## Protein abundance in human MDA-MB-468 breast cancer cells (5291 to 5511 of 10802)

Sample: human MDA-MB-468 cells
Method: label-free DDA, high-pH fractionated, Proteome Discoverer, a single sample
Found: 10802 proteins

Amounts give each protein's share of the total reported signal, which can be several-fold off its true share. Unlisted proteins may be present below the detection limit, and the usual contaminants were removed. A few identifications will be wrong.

rank	gene	abundance (ppm)
5291	ZNF836	14
5292	ARAF	14
5293	CFL2	14
5294	SH3RF1	14
5295	THAP12	14
5296	SHOC2	14
5297	ZWINT	14
5298	FBP1	14
5299	SMN1	14
5300	NOPCHAP1	14
5301	NPM3	14
5302	EVPL	14
5303	MAPKBP1	14
5304	CMTR2	14
5305	MRTFA	14
5306	MBD4	14
5307	MROH1	14
5308	PLBD1	14
5309	PGS1	14
5310	ZMYM1	14
5311	KLHL36	14
5312	AGPAT1	14
5313	WASF1	14
5314	RPUSD3	14
5315	C4A	14
5316	BLOC1S3	14
5317	RBPMS	14
5318	GRAMD1A	14
5319	FAM120B	14
5320	MIS12	14
5321	NEPRO	14
5322	ZBTB7A	14
5323	USF2	14
5324	ZNF512B	14
5325	OXSM	14
5326	WRAP73	14
5327	CLDND1	14
5328	C3orf38	14
5329	CRLF3	14
5330	GATC	14
5331	TRMT61B	14
5332	PTCD1	14
5333	SKA3	14
5334	ZNF593	14
5335	INTS2	14
5336	YEATS4	14
5337	POLR2J	14
5338	CEP76	14
5339	MED6	14
5340	NAA16	14
5341	CSPG4	14
5342	PLXNA2	14
5343	CASC3	14
5344	PFKFB4	14
5345	ERGIC2	14
5346	ST14	14
5347	ARHGAP11A	14
5348	PMM1	14
5349	FOXC1	14
5350	FAM120C	14
5351	STK38L	13
5352	C11orf52	13
5353	SNRPC	13
5354	MYSM1	13
5355	RETREG3	13
5356	GALK2	13
5357	TTC12	13
5358	CPPED1	13
5359	MUC5AC	13
5360	DPCD	13
5361	STRA6	13
5362	HAUS3	13
5363	OSBP2	13
5364	TMEM237	13
5365	SPART	13
5366	TAMM41	13
5367	ZFP36L2	13
5368	PIK3R1	13
5369	CLCN3	13
5370	PCYOX1L	13
5371	CELSR2	13
5372	NUDT12	13
5373	FAM107B	13
5374	TBCEL	13
5375	CHD7	13
5376	TOM1L2	13
5377	SKP2	13
5378	MTARC2	13
5379	MTFP1	13
5380	HMGXB4	13
5381	CRBN	13
5382	RNASEH1	13
5383	ATG2B	13
5384	RAB24	13
5385	PTS	13
5386	ATP13A3	13
5387	DTNB	13
5388	KATNA1	13
5389	MAP3K11	13
5390	JAGN1	13
5391	RAB34	13
5392	AKAP17A	13
5393	FANCD2	13
5394	RPUSD4	13
5395	MYO9A	13
5396	H2AC14	13
5397	SLPI	13
5398	ASH1L	13
5399	PIGG	13
5400	USP18	13
5401	BCL2L1	13
5402	PSEN1	13
5403	ACAD10	13
5404	RAPGEF1	13
5405	FAM241A	13
5406	MTF2	13
5407	SENP6	13
5408	UXT	13
5409	CENPT	13
5410	MCAM	13
5411	BSPRY	13
5412	SYNE1	13
5413	RANBP10	13
5414	UEVLD	13
5415	QSOX1	13
5416	TCIRG1	13
5417	LYRM7	13
5418	MIS18A	13
5419	UBA52	13
5420	APOL2	13
5421	UQCC3	13
5422	RAMAC	13
5423	HAUS2	13
5424	CHST14	13
5425	NTAN1	13
5426	PLEKHA1	13
5427	DTWD2	13
5428	CCDC127	13
5429	COMMD4	13
5430	ZNHIT2	13
5431	RPP25L	13
5432	ZKSCAN1	13
5433	NDST1	13
5434	L3MBTL2	13
5435	RBM45	13
5436	IMPACT	13
5437	BACC1	13
5438	CARD10	13
5439	ALKBH8	13
5440	RMC1	13
5441	TNKS2	13
5442	OBI1	13
5443	TRIM5	13
5444	RAB43	13
5445	KCT2	13
5446	NCBP2	13
5447	NBR1	13
5448	VMA12	13
5449	PNPLA2	13
5450	TLK1	13
5451	AASS	13
5452	THTPA	13
5453	ZNF827	13
5454	SMAD5	13
5455	HCFC2	13
5456	OS9	13
5457	SLC19A1	13
5458	SEPTIN3	13
5459	ITFG1	13
5460	CRELD2	13
5461	CYRIA	13
5462	TBPL1	13
5463	CEP89	13
5464	ABCB8	13
5465	GTF2A1	13
5466	CHN1	13
5467	PLXDC2	13
5468	IP6K1	13
5469	ATPAF2	13
5470	CLIC3	13
5471	MSRA	13
5472	OSGEPL1	13
5473	MIF4GD	13
5474	CAMLG	13
5475	PATZ1	13
5476	BCL9	13
5477	FOXJ3	13
5478	TTC21B	13
5479	CREB3L2	13
5480	RINT1	13
5481	OVCA2	13
5482	FBXW11	13
5483	SERINC1	13
5484	PI4K2B	13
5485	PTTG1IP	13
5486	CYFIP2	13
5487	RCN3	12
5488	WBP4	12
5489	PRMT3	12
5490	PTP4A1	12
5491	MTIF3	12
5492	TMT1A	12
5493	SLC5A3	12
5494	AP3S2	12
5495	AVEN	12
5496	UXS1	12
5497	CACTIN	12
5498	SLC35F6	12
5499	PPT2	12
5500	STK35	12
5501	BIN3	12
5502	DGLUCY	12
5503	FLCN	12
5504	EPS8L3	12
5505	FUCA1	12
5506	ATP5MJ	12
5507	ELOVL5	12
5508	SFT2D2	12
5509	RABEPK	12
5510	ZDHHC6	12
5511	PRKRIP1	12